# Clostridioides difficile CD630_36690 (Exported protein)

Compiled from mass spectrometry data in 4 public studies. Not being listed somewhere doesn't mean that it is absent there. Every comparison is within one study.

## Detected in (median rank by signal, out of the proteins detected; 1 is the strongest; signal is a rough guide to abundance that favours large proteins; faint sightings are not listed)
- cultured cells [#400 of 1600 (3 studies, 330 to 410)]
- cultured cells (Clostridioides difficile with Agathobacter rectalis) [#940 of 1700 (1 study)]

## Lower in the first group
- Clostridioides difficile 630 grown anaerobically in mGAM medium; co-culture with Agathobacter rectalis vs mono-culture: 4.4× (n=4)
- spores of Clostridioides difficile 630 vs vegetative cells of Clostridioides difficile 630 grown in culture; spores vs vegetative cells: 1.9× (n=3)